# Bos taurus AAAS Aladin WD repeat nucleoporin

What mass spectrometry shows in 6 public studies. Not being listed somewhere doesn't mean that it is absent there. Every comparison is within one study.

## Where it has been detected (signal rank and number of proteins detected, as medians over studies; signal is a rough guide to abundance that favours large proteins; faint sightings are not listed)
embryo: #400 of 1700 (1 study)
8-12 cell embryo: #420 of 1600 (1 study)
4-6 cell embryo: #500 of 1600 (1 study)
sperm: #910 of 2500 (1 study)
endometrial epithelial cells: #890 of 1700 (1 study)
blastocyst: #1300 of 2000 (1 study)
myoblasts: #2300 of 4800 (1 study)
granulosa cells: #2700 of 4100 (1 study)

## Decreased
pools of 4 in vivo-developed embryos from Holstein donor cows; blastocyst vs 8-12 cell stage: 5.1-fold (n=4)